# Uncharacterized protein (5566172), Aedes aegypti

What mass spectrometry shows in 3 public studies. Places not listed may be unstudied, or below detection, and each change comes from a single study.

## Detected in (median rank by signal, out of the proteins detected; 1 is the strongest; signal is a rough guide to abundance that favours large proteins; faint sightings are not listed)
embryo (Aedes aegypti with Wolbachia pipientis)  #160 of 1000 (1 study)
Aag-2 cells (Aedes aegypti with Chikungunya virus)  #230 of 1300 (1 study)
larva  #220 of 860 (1 study)
Aag-2 cells  #290 of 1400 (1 study)
testis (Aedes aegypti with Wolbachia pipientis)  #680 of 2400 (1 study)

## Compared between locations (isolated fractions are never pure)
early embryo vs testis, in Aedes aegypti: 2.6-fold higher (n=3)